**Chlorocebus sabaeus SAE1 – SUMO1 activating enzyme subunit 1**

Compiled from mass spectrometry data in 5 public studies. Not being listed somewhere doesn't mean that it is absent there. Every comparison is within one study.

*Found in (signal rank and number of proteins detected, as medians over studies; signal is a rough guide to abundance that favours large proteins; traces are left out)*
- Vero E6 cells  #620 of 5100 (2 studies, 230 to 1000)
- Vero E6 cells (Chlorocebus sabaeus with Severe acute respiratory syndrome coronavirus 2)  #600 of 4300 (4 studies, 230 to 1200)
- COS-7 cells  #1000 of 7900 (1 study)